Human cytomegalovirus UL82 – Protein pp71

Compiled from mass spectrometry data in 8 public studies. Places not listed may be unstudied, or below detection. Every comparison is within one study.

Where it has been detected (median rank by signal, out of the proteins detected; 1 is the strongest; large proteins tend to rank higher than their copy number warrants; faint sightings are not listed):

* HFFF2 cells (Homo sapiens with Human betaherpesvirus 5); no. 440 of 6800 (1 study)
* fibroblasts (Homo sapiens with human cytomegalovirus); no. 2100 of 6600 (1 study)
* HFFF-TERT fibroblasts (Homo sapiens with Human betaherpesvirus 5); no. 2400 of 7000 (2 studies, 530 to 4300)
* HFFF-TERT fibroblasts (Homo sapiens with human cytomegalovirus); no. 4400 of 7300 (1 study)

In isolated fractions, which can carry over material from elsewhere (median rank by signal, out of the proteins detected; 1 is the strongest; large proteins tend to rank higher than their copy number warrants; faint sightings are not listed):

* virions (Human betaherpesvirus 5 with Homo sapiens); no. 6 of 2300 (2 studies, 4 to 7)
* fibroblasts, virions (human cytomegalovirus with Homo sapiens); no. 6 of 400 (1 study)